# Oryza sativa phosphopyruvate hydratase (LOC_Os03g15950)

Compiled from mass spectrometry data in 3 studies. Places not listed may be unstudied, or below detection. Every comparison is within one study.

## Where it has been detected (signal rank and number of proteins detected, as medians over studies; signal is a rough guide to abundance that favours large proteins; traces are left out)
* anther — #920 of 1700 (1 study)
* leaf (Oryza sativa with Magnaporthe oryzae) — #1100 of 2300 (1 study)
* leaf — #2600 of 6600 (2 studies, 1100 to 4000)